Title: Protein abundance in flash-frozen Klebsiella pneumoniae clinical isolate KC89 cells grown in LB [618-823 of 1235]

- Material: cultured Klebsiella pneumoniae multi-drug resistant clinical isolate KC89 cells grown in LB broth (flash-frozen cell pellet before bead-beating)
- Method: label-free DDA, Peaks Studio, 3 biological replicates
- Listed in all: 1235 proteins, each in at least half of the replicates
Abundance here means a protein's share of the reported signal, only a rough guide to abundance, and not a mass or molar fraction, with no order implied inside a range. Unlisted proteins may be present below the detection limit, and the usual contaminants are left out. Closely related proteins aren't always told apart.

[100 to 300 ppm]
erpA (Iron-sulfur cluster insertion protein ErpA); gph (Phosphoglycolate phosphatase); ihfA (Integration host factor subunit alpha); KPHS_08000 (Catabolite repressor/activator); KPHS_08970 (Penicillin-binding protein 1B); KPHS_20970 (Putative NAD(P)H nitroreductase); KPHS_28820 (DUF406 domain-containing protein); KPHS_29840 (Cytokinin riboside 5'-monophosphate phosphoribohydrolase); KPHS_30280 (DUF535 domain-containing protein); KPHS_33490 (Mannose-specific PTS system protein IID); KPHS_35920 (tRNA hydroxylation protein P); KPHS_36820 (Pseudouridine synthase); KPHS_43470 (MrkA fimbrial protein); KPHS_47170 (Ribosome maturation protein RimP); KPHS_47240 (Protein-export membrane protein SecG); KPHS_47410 (Intermembrane phospholipid transport system binding protein MlaC); KPHS_47840 (Protease TldD).
murD (UDP-N-acetylmuramoylalanine--D-glutamate ligase); panD (Aspartate 1-decarboxylase); pdxJ (Pyridoxine 5'-phosphate synthase); purH (Bifunctional purine biosynthesis protein PurH); rlmN (Dual-specificity RNA methyltransferase RlmN); rplB (Large ribosomal subunit protein uL2).

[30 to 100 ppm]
aas (Bifunctional protein Aas); arnC (Undecaprenyl-phosphate 4-deoxy-4-formamido-L-arabinose transferase); aroB (3-dehydroquinate synthase); azoR (FMN dependent NADH:quinone oxidoreductase); dadA (D-amino acid dehydrogenase); dapE (Succinyl-diaminopimelate desuccinylase); dcyD (D-cysteine desulfhydrase); dld (Quinone-dependent D-lactate dehydrogenase); dnaA (Chromosomal replication initiator protein DnaA); dusA (tRNA-dihydrouridine(20/20a) synthase); dut (Deoxyuridine 5'-triphosphate nucleotidohydrolase); dxr (1-deoxy-D-xylulose 5-phosphate reductoisomerase); epd (D-erythrose-4-phosphate dehydrogenase); epmA (Elongation factor P--(R)-beta-lysine ligase); frsA (Esterase FrsA); fsa (Fructose-6-phosphate aldolase); galK (Galactokinase); gcvT (Aminomethyltransferase); hemC (Porphobilinogen deaminase); hemE (Uroporphyrinogen decarboxylase); hflX (GTPase HflX).
hisB (Histidine biosynthesis bifunctional protein HisB); hutH (Histidine ammonia-lyase); ispD (2-C-methyl-D-erythritol 4-phosphate cytidylyltransferase); ispF (2-C-methyl-D-erythritol 2,4-cyclodiphosphate synthase); KPHS_00390 (Formate dehydrogenase iron-sulfur subunit); KPHS_00870 (Bifunctional aspartokinase/homoserine dehydrogenase); KPHS_01560 (Flavin mononucleotide phosphatase); KPHS_01610 (Medium/long-chain acyl-CoA thioesterase YigI); KPHS_01680 (Sugar phosphatase); KPHS_02040 (PEP-dependent phosphotransferase enzyme III); KPHS_02050 (PTS system, lactose/cellobiose specific IIB subunit); KPHS_02180 (Uncharacterized protein YjaG); KPHS_02330 (Methionine synthase); KPHS_02430 (Pseudouridine synthase); KPHS_04000 (Fumarate reductase flavoprotein subunit); KPHS_04520 (2',3'-cyclic-nucleotide 2'-phosphodiesterase/3'-nucleotidase); KPHS_07190 (Molybdopterin adenylyltransferase); KPHS_08300 (Nicotinate-nucleotide pyrophosphorylase [carboxylating]); KPHS_08460 (UPF0231 protein KPHS_08460); KPHS_08620 (ATP-binding component of a transport system); KPHS_08900 (pullulanase).
KPHS_09470 (D,D-heptose 1,7-bisphosphate phosphatase); KPHS_10540 (Delta-aminolevulinic acid dehydratase); KPHS_11060 (Riboflavin biosynthesis protein RibD); KPHS_11830 (Inner membrane protein); KPHS_12100 (Cys-tRNA(Pro)/Cys-tRNA(Cys) deacylase); KPHS_12320 (Uncharacterized protein); KPHS_13360 (Uncharacterized protein); KPHS_14370 (Ferrienterobactin receptor); KPHS_15740 (Cytochrome d terminal oxidase, polypeptide subunit I); KPHS_16010 (Molybdate transporter periplasmic protein); KPHS_16210 (Urocanase); KPHS_16220 (Urocanate hydratase); KPHS_16940 (Molybdopterin molybdenumtransferase); KPHS_17730 (Arginine ABC transporter, periplasmic arginine-binding protein ArtI); KPHS_17750 (Lipoprotein); KPHS_17800 (Low specificity L-threonine aldolase); KPHS_18000 (Leucine-responsive regulatory protein); KPHS_18100 (Pyruvate formate-lyase-activating enzyme); KPHS_18370 (Outer membrane protein 1A/OmpK35 porin); KPHS_18720 (CoA-binding protein); KPHS_19250 (Deferrochelatase).
KPHS_19520 (dihydroorotase); KPHS_19650 (Large ribosomal RNA subunit accumulation protein YceD); KPHS_19840 (UPF0227 protein KPHS_19840); KPHS_20060 (Putrescine-binding periplasmic protein); KPHS_20950 (L-asparaginase 1); KPHS_21650 (Uncharacterized protein YciO); KPHS_21760 (Transcriptional regulator CysB); KPHS_22090 (Phage shock protein PspA); KPHS_22230 (Periplasmic murein tripeptide (L-Ala-gamma-D-Glut-m-DAP) permease); KPHS_23530 (Pyruvate-flavodoxin oxidoreductase); KPHS_23920 (Glutamic dehyrogenase-like protein); KPHS_24360 (Universal stress protein E); KPHS_24620 (SIS domain-containing protein); KPHS_24950 (Spermidine N(1)-acetyltransferase); KPHS_24960 (UPF0482 protein KPHS_24960); KPHS_28790 (Receptor); KPHS_29100 (Protease); KPHS_29170 (DUF3313 domain-containing protein); KPHS_29520 (Glutathionine S-transferase); KPHS_29610 (Transcriptional regulator SlyA); KPHS_29670 (Oxidoreductase, NAD(P)-linked).
KPHS_29710 (Lactoylglutathione lyase); KPHS_30410 (diacetyl reductase [(S)-acetoin forming]); KPHS_31610 (Outer membrane lipoprotein); KPHS_32110 (Nitrate/nitrite transporter); KPHS_32800 (Nucleoprotein/polynucleotide-associated enzyme); KPHS_32820 (Cold shock protein E); KPHS_33730 (DUF2511 domain-containing protein); KPHS_33930 (High-affinity zinc uptake system protein ZnuA); KPHS_34220 (DUF2766 domain-containing protein); KPHS_36180 (Nickel/cobalt homeostasis protein RcnB); KPHS_36320 (Periplasmic beta-glucosidase); KPHS_36350 (D-alanyl-D-alanine endopeptidase); KPHS_36400 (Phospho-beta-glucosidase); KPHS_36630 (Fructose-specific PTS family enzyme IIB'BC component); KPHS_37670 (Histidine ABC transporter periplasmic substrate-binding protein); KPHS_37780 (Semialdehyde dehydrogenase NAD-binding domain-containing protein); KPHS_37950 (Long-chain fatty acid transport protein); KPHS_37960 (Long-chain fatty acid transport protein); KPHS_39000 (Exopolyphosphatase); KPHS_39220 (Alpha-2-macroglobulin); KPHS_39270 (Protein IscX).
KPHS_39920 (T-protein); KPHS_39960 (Iron-regulated membrane protein); KPHS_41140 (Arabinose 5-phosphate isomerase); KPHS_41790 (Murein hydrolase activator NlpD); KPHS_42030 (GTP pyrophosphokinase); KPHS_43460 (MrkB fimbrial protein); KPHS_43550 (Fimbrial subunit type 1); KPHS_43690 (DUF1889 family protein); KPHS_43890 (Thiol:disulfide interchange protein); KPHS_44090 (Xaa-Pro aminopeptidase); KPHS_44100 (UPF0149 protein KPHS_44100); KPHS_44120 (D-3-phosphoglycerate dehydrogenase); KPHS_44500 (UPF0301 protein KPHS_44500); KPHS_44550 (Pyridoxal phosphate homeostasis protein); KPHS_45530 (Biopolymer transport protein ExbB); KPHS_45700 (ABM domain-containing protein); KPHS_45880 (Signal transduction protein); KPHS_46250 (Glycerol dehydrogenase); KPHS_46270 (phosphoenolpyruvate--glycerone phosphotransferase); KPHS_46950 (Periplasmic protein); KPHS_47420 (ABC transporter periplasmic substrate-binding protein).
KPHS_47460 (Arabinose 5-phosphate isomerase); KPHS_47640 (Glutamate synthase); KPHS_47670 (Stringent starvation protein B); KPHS_47730 (peptidase Do); KPHS_48810 (Regulator); KPHS_48880 (Probable ATP-binding protein YheS); KPHS_49270 (DNA-binding dual transcriptional regulator OmpR); KPHS_50710 (Sugar phosphate isomerase/epimerase); KPHS_51230 (Lipopolysaccharide heptosyltransferase 2); KPHS_51240 (Lipopolysaccharide heptosyltransferase 1); KPHS_51340 (Glycosyltransferase); KPHS_51640 (guanosine-3',5'-bis(diphosphate) 3'-diphosphatase); KPHS_53000 (Phosphate-binding protein PstS); lexA (LexA repressor); ligA (DNA ligase); lolB (Outer-membrane lipoprotein LolB); lolD (Lipoprotein-releasing system ATP-binding protein LolD); lptA (Lipopolysaccharide export system protein LptA); lpxA (Acyl-[acyl-carrier-protein]--UDP-N-acetylglucosamine O-acyltransferase); lpxD (UDP-3-O-(3-hydroxymyristoyl)glucosamine N-acyltransferase); lysA (Diaminopimelate decarboxylase).
mdh (Malate dehydrogenase); mdoD (Glucans biosynthesis protein D); metJ (Met repressor); mfd (Transcription-repair-coupling factor); minC (Probable septum site-determining protein MinC); minE (Cell division topological specificity factor); murI (Glutamate racemase); mutS (DNA mismatch repair protein MutS); nfo (Probable endonuclease 4); orn (Oligoribonuclease); panC (Pantothenate synthetase); pepT (Peptidase T); ppnP (Pyrimidine/purine nucleoside phosphorylase); prmB (Ribosomal protein uL3 glutamine methyltransferase); purE (N5-carboxyaminoimidazole ribonucleotide mutase); purF (Amidophosphoribosyltransferase); purR (HTH-type transcriptional repressor PurR); pyrF (Orotidine 5'-phosphate decarboxylase); queC (7-cyano-7-deazaguanine synthase); queF (NADPH-dependent 7-cyano-7-deazaguanine reductase); rapZ (RNase adapter protein RapZ).
ribA (GTP cyclohydrolase-2); rlmG (Ribosomal RNA large subunit methyltransferase G); rlmL (Ribosomal RNA large subunit methyltransferase K/L); rpiA (Ribose-5-phosphate isomerase A); rpmH (Large ribosomal subunit protein bL34); rsmH (Ribosomal RNA small subunit methyltransferase H); speD (S-adenosylmethionine decarboxylase proenzyme); truB (tRNA pseudouridine synthase B); tsaC (Threonylcarbamoyl-AMP synthase); tsaD (tRNA N6-adenosine threonylcarbamoyltransferase); ttcA (tRNA-cytidine(32) 2-sulfurtransferase); ubiD (3-octaprenyl-4-hydroxybenzoate carboxy-lyase); ubiK (Ubiquinone biosynthesis accessory factor UbiK); zapD (Cell division protein ZapD); zapE (Cell division protein ZapE).